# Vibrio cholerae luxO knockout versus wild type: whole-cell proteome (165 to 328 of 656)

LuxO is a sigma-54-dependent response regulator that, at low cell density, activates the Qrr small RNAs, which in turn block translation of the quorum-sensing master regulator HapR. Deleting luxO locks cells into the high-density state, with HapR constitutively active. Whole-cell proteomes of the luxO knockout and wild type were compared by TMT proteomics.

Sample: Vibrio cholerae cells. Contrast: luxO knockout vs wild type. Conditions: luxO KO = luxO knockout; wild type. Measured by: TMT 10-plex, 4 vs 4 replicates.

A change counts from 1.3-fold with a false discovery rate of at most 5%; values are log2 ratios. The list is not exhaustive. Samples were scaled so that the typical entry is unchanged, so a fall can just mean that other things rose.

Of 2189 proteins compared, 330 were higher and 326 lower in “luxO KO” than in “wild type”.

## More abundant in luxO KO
- VC_A0681 3'3'-cGAMP-specific phosphodiesterase 1	+1.0, 4/4 agree
- VC_A0070 Phosphate-binding protein	+1.0, 4/4 agree
- VC_0697 PilZ domain-containing protein	+1.0, 4/4 agree
- VC_2550 Protein YtfJ	+1.0, 4/4 agree
- VC_A1086 Response regulator	+1.0, 4/4 agree
- VC_A0646 PlsC domain-containing protein	+1.0, 4/4 agree
- glgC2 Glucose-1-phosphate adenylyltransferase 2	+1.0, 4/4 agree
- VC_A0459 Lipoprotein	+1.0, 4/4 agree
- VC_A0269 Decarboxylase, group II	+1.0, 4/4 agree
- VC_A0957 Malate synthase-related protein	+1.0, 4/4 agree
- cqsA CAI-1 autoinducer synthase	+1.0, 4/4 agree
- VC_A0685 Iron(III) ABC transporter, periplasmic iron-compound-binding protein	+1.0, 4/4 agree
- VC_1539 Probable ketoamine kinase VC_1539	+1.0, 4/4 agree
- cheB3 Protein-glutamate methylesterase/protein-glutamine glutaminase 3	+1.0, 4/4 agree
- VC_A0965 GGDEF family protein	+1.0, 4/4 agree
- VC_1337 Citrate synthase	+1.0, 4/4 agree
- VC_A0558 Gamma-glutamyltranspeptidase, putative	+1.0, 4/4 agree
- VC_2613 Phosphoribulokinase	+1.0, 4/4 agree
- VC_A0195 OMP_b-brl domain-containing protein	+1.0, 4/4 agree
- VC_A0119 ImpA_N domain-containing protein	+1.0, 4/4 agree
- VC_1089 Periplasmic binding protein-related protein	+0.9, 4/4 agree
- VC_1819 Aldehyde dehydrogenase	+0.9, 4/4 agree
- flaC Flagellin C	+0.9, 4/4 agree
- VC_2008 Pyruvate kinase	+0.9, 4/4 agree
- VC_A0719 Histidine kinase	+0.9, 4/4 agree
- VC_A0574 N-acetyltransferase domain-containing protein	+0.9, 4/4 agree
- VC_A0107 Type VI secretion system contractile sheath small subunit	+0.9, 4/4 agree
- cspD Cold shock-like protein CspD	+0.9, 4/4 agree
- VC_1675 Multidrug resistance protein, putative	+0.9, 4/4 agree
- cheD Probable chemoreceptor glutamine deamidase CheD	+0.9, 4/4 agree
- VC_A0367 Uncharacterized protein	+0.9, 4/4 agree
- VC_A0798 CbbY family protein	+0.9, 4/4 agree
- dctP C4-dicarboxylate-binding periplasmic protein DctP	+0.9, 4/4 agree
- VC_1359 Amino acid ABC transporter, ATP-binding protein	+0.9, 4/4 agree
- VC_A0557 GGDEF family protein	+0.9, 4/4 agree
- VC_1031 Inosine monophosphate dehydrogenase-related protein	+0.9, 4/4 agree
- VC_0462 Twitching motility protein PilT	+0.9, 4/4 agree
- VC_A0072 Phosphate transport system permease protein PstA	+0.9, 4/4 agree
- VC_2047 Oxidoreductase, short-chain dehydrogenase/reductase family	+0.9, 4/4 agree
- VC_A0488 Antitoxin	+0.9, 4/4 agree
- VC_0811 NERD domain-containing protein	+0.9, 4/4 agree
- VC_A0274 Carbonic anhydrase	+0.8, 4/4 agree
- cheR3 Chemotaxis protein methyltransferase 3	+0.8, 4/4 agree
- VC_2334 Zinc transporter ZntB	+0.8, 4/4 agree
- VC_0142 DUF4145 domain-containing protein	+0.8, 4/4 agree
- VC_2456 Porin domain-containing protein	+0.8, 4/4 agree
- VC_1353 GGDEF family protein	+0.8, 4/4 agree
- prpB 2-methylisocitrate lyase	+0.8, 4/4 agree
- kdkA 3-deoxy-D-manno-octulosonic acid kinase	+0.8, 4/4 agree
- pstB2 Phosphate import ATP-binding protein PstB 2	+0.8, 4/4 agree
- VC_A0328 Biphenyl-2,3-diol 1,2-dioxygenase III-related protein	+0.8, 4/4 agree
- VC_A0346 H-REV 107-related protein	+0.8, 4/4 agree
- VC_2378 Uncharacterized protein	+0.8, 4/4 agree
- VC_A0405 Uncharacterized protein	+0.8, 4/4 agree
- VC_A0406 Outer membrane lipoprotein Blc	+0.8, 4/4 agree
- VC_A0720 Guanylate cyclase-related protein	+0.8, 4/4 agree
- VC_1406 Methyl-accepting chemotaxis protein	+0.8, 4/4 agree
- VC_A0345 DUF1349 domain-containing protein	+0.8, 4/4 agree
- VC_1967 Methyl-accepting chemotaxis protein	+0.8, 4/4 agree
- VC_A0211 Histidine kinase	+0.8, 4/4 agree
- VC_0463 Twitching motility protein PilT	+0.8, 4/4 agree
- VC_A1093 Purine-binding chemotaxis protein CheW	+0.8, 4/4 agree
- VC_A0033 Phosphatase	+0.8, 4/4 agree
- VC_A0114 Type VI secretion system baseplate subunit TssK	+0.8, 4/4 agree
- VC_1598 ABC transporter, periplasmic substrate-binding protein-related protein	+0.8, 4/4 agree
- VC_A0428 Uncharacterized protein	+0.8, 4/4 agree
- VC_A0539 UPF0312 protein VC_A0539	+0.8, 4/4 agree
- VC_1638 DNA-binding response regulator	+0.8, 4/4 agree
- VC_2161 Methyl-accepting chemotaxis protein	+0.8, 4/4 agree
- VC_1889 Ribosomal-protein-serine acetyltransferase, putative	+0.8, 2/2 agree
- VC_A0625 TonB receptor-related protein	+0.8, 2/2 agree
- VC_A0584 Glutathione S-transferase, putative	+0.8, 4/4 agree
- VC_0719 Phosphate regulon transcriptional regulatory protein PhoB	+0.8, 4/4 agree
- VC_1369 NMT1 domain-containing protein	+0.8, 4/4 agree
- VC_0076 Universal stress protein	+0.7, 4/4 agree
- VC_2064 Protein phosphatase CheZ	+0.7, 4/4 agree
- VC_1400 HEAT repeat domain-containing protein	+0.7, 4/4 agree
- VC_2341 Long-chain-fatty-acid--CoA ligase, putative	+0.7, 4/4 agree
- VC_A0308 Deoxyguanosinetriphosphate triphosphohydrolase-like protein 2	+0.7, 4/4 agree
- VC_1083 CheC domain-containing protein	+0.7, 4/4 agree
- VC_A0759 Arginine ABC transporter, periplasmic arginine-binding protein	+0.7, 4/4 agree
- VC_2011 Outer membrane protein beta-barrel domain-containing protein	+0.7, 4/4 agree

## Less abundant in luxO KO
- rplY Large ribosomal subunit protein bL25	-0.7, 4/4 agree
- rplO Large ribosomal subunit protein uL15	-0.7, 4/4 agree
- bipA 50S ribosomal subunit assembly factor BipA	-0.7, 4/4 agree
- trmB tRNA (guanine-N(7)-)-methyltransferase	-0.7, 4/4 agree
- zapB Cell division protein ZapB	-0.7, 4/4 agree
- rplR Large ribosomal subunit protein uL18	-0.7, 4/4 agree
- lipA Lipoyl synthase	-0.7, 4/4 agree
- rsfS Ribosomal silencing factor RsfS	-0.7, 4/4 agree
- VC_1409 Multidrug resistance protein, putative	-0.7, 4/4 agree
- folE GTP cyclohydrolase 1	-0.7, 4/4 agree
- VC_A0773 Methyl-accepting chemotaxis protein	-0.7, 4/4 agree
- ackA1 Acetate kinase 1	-0.7, 4/4 agree
- VC_1431 DUF2987 domain-containing protein	-0.7, 4/4 agree
- rpsU Small ribosomal subunit protein bS21	-0.7, 4/4 agree
- rplV Large ribosomal subunit protein uL22	-0.7, 4/4 agree
- rpsO Small ribosomal subunit protein uS15	-0.7, 4/4 agree
- VC_2416 2`,3`-cyclic-nucleotide 2`-phosphodiesterase, putative	-0.7, 4/4 agree
- rbsA Ribose import ATP-binding protein RbsA	-0.6, 4/4 agree
- VC_2484 Long-chain-fatty-acid--CoA ligase, putative	-0.6, 2/2 agree
- rpsJ Small ribosomal subunit protein uS10	-0.6, 4/4 agree
- rplM Large ribosomal subunit protein uL13	-0.6, 4/4 agree
- VC_1300 L-serine dehydratase	-0.6, 4/4 agree
- VC_A0010 YibL family ribosome-associated protein	-0.6, 4/4 agree
- rpsC Small ribosomal subunit protein uS3	-0.6, 4/4 agree
- VC_A1035 Glutathione peroxidase	-0.6, 4/4 agree
- glmS Glutamine--fructose-6-phosphate aminotransferase [isomerizing]	-0.6, 4/4 agree
- rpsK Small ribosomal subunit protein uS11	-0.6, 4/4 agree
- rpsH Small ribosomal subunit protein uS8	-0.6, 4/4 agree
- rplE Large ribosomal subunit protein uL5	-0.6, 4/4 agree
- VC_1079 Threonylcarbamoyl-AMP synthase	-0.6, 4/4 agree
- VC_2045 Superoxide dismutase	-0.6, 4/4 agree
- rplD Large ribosomal subunit protein uL4	-0.6, 4/4 agree
- rplC Large ribosomal subunit protein uL3	-0.6, 4/4 agree
- rplK Large ribosomal subunit protein uL11	-0.6, 4/4 agree
- VC_0911 Trehalose-6-phosphate hydrolase	-0.6, 4/4 agree
- VC_2413 Acetyltransferase component of pyruvate dehydrogenase complex	-0.6, 4/4 agree
- rpsE Small ribosomal subunit protein uS5	-0.6, 4/4 agree
- rplL Large ribosomal subunit protein bL12	-0.6, 4/4 agree
- pta Phosphate acetyltransferase	-0.6, 4/4 agree
- rplB Large ribosomal subunit protein uL2	-0.6, 4/4 agree
- VC_1367 GGDEF family protein	-0.6, 4/4 agree
- purD Phosphoribosylamine--glycine ligase	-0.6, 4/4 agree
- nspC Carboxynorspermidine/carboxyspermidine decarboxylase	-0.6, 4/4 agree
- VC_1649 Trypsin, putative	-0.6, 4/4 agree
- VC_1983 Peptidase, putative	-0.6, 4/4 agree
- fabH1 Beta-ketoacyl-[acyl-carrier-protein] synthase III 1	-0.6, 4/4 agree
- mnmG tRNA uridine 5-carboxymethylaminomethyl modification enzyme MnmG	-0.6, 4/4 agree
- VC_2203 Flagella basal body P-ring formation protein FlgA	-0.6, 4/4 agree
- rplN Large ribosomal subunit protein uL14	-0.6, 4/4 agree
- rpsN Small ribosomal subunit protein uS14	-0.6, 4/4 agree
- rpsB Small ribosomal subunit protein uS2	-0.6, 4/4 agree
- purL Phosphoribosylformylglycinamidine synthase	-0.6, 4/4 agree
- VC_2022 Malonyl CoA-acyl carrier protein transacylase	-0.6, 4/4 agree
- kbl 2-amino-3-ketobutyrate coenzyme A ligase	-0.6, 4/4 agree
- guaB Inosine-5'-monophosphate dehydrogenase	-0.6, 4/4 agree
- rplJ Large ribosomal subunit protein uL10	-0.6, 4/4 agree
- trhO tRNA uridine(34) hydroxylase	-0.6, 4/4 agree
- rpsR Small ribosomal subunit protein bS18	-0.6, 4/4 agree
- VC_1040 Corrinoid adenosyltransferase	-0.6, 4/4 agree
- rpmH Large ribosomal subunit protein bL34	-0.6, 4/4 agree
- murI Glutamate racemase	-0.6, 4/4 agree
- acpP Acyl carrier protein	-0.6, 4/4 agree
- rpsI Small ribosomal subunit protein uS9	-0.6, 4/4 agree
- VC_1025 Molybdenum cofactor biosynthesis protein B	-0.6, 4/4 agree
- VC_A0657 Glycerol-3-phosphate dehydrogenase	-0.6, 4/4 agree
- rplF Large ribosomal subunit protein uL6	-0.6, 4/4 agree
- lpxC UDP-3-O-acyl-N-acetylglucosamine deacetylase	-0.6, 4/4 agree
- rpsQ Small ribosomal subunit protein uS17	-0.6, 4/4 agree
- rpsT Small ribosomal subunit protein bS20	-0.6, 4/4 agree
- VC_0717 Protease, putative	-0.6, 4/4 agree
- metN Methionine import ATP-binding protein MetN	-0.6, 4/4 agree
- deaD ATP-dependent RNA helicase DeaD	-0.6, 4/4 agree
- VC_A0137 Glycerol-3-phosphate transporter	-0.6, 4/4 agree
- tdh L-threonine 3-dehydrogenase	-0.6, 4/4 agree
- rplS Large ribosomal subunit protein bL19	-0.6, 4/4 agree
- VC_0204 Transcriptional regulator, RpiR family	-0.6, 4/4 agree
- VC_1185 GGDEF family protein	-0.6, 4/4 agree
- nqrC Na(+)-translocating NADH-quinone reductase subunit C	-0.6, 4/4 agree
- nanE Putative N-acetylmannosamine-6-phosphate 2-epimerase	-0.6, 4/4 agree
- VC_1915 30S ribosomal protein S1	-0.6, 4/4 agree
- rpsM Small ribosomal subunit protein uS13	-0.6, 4/4 agree
- thiI tRNA sulfurtransferase	-0.6, 4/4 agree